PA14_50640 (Uncharacterized protein) in Pseudomonas aeruginosa

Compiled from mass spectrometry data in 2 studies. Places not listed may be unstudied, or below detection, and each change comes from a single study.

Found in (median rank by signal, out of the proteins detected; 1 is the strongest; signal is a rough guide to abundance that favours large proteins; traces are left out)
pellicle biofilm | #860 of 1800 (1 study)

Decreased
6 h vs 1 h of growth, in Pseudomonas aeruginosa PA14 liquid cultures: 2.6× (n=4)
10 h vs 1 h of growth, in Pseudomonas aeruginosa PA14 liquid cultures: 3.3× (n=4)